Effect of 24 h nutrient starvation on proteins co-precipitated with p53 from cross-linked nuclei of human HepG2 hepatoma cells

HepG2 hepatoma cells were kept for 24 h either in serum-containing high-glucose growth medium or in a starvation medium with low glucose and no serum or amino acids. Nutrient withdrawal stabilises p53 and drives it into the nucleus. After formaldehyde cross-linking, p53-containing complexes were immunoprecipitated from isolated nuclei with the DO-1 antibody (RIME), and the two conditions were compared.

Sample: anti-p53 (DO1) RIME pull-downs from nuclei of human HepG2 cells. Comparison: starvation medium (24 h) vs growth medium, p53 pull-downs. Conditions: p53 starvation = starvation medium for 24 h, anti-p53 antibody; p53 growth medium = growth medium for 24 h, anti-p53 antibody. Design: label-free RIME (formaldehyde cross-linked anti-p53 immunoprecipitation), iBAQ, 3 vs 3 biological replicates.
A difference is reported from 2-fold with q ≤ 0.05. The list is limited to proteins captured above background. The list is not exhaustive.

Of 635 proteins tested, 7 were higher and 4 lower in “p53 starvation” than in “p53 growth medium”.

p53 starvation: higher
- DLST (Dihydrolipoyllysine-residue succinyltransferase component of 2-oxoglutarate dehydrogenase complex, mitochondrial) [P36957]; 6.3×
- UGP2 (UTP--glucose-1-phosphate uridylyltransferase) [Q16851]; 5×
- OGDH (2-oxoglutarate dehydrogenase complex component E1) [Q02218]; 4.2×
- SF1 (Splicing factor 1) [Q15637]; 4.1×
- HNRNPF (Heterogeneous nuclear ribonucleoprotein F) [P52597]; 3.4×
- NUP155 (Nuclear pore complex protein Nup155) [O75694]; 3×
- UTRN (Utrophin) [P46939]; 2.6×

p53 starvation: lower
- STAM (Signal transducing adapter molecule 1) [Q92783]; 6.2×
- STAM2 (Signal transducing adapter molecule 2) [O75886]; 5.1×
- HGS (Hepatocyte growth factor-regulated tyrosine kinase substrate) [O14964]; 4.7×
- PPP1CA (Serine/threonine-protein phosphatase PP1-alpha catalytic subunit) [P62136]; 2.7×

Few proteins differ. UGP2, an enzyme of glycogen synthesis, and the mitochondrial OGDH and DLST subunits are higher after starvation, while the ESCRT-0 components HGS, STAM and STAM2 are lower. A difference in a pull-down can reflect changes in a protein's overall abundance or location, not only in its binding to p53.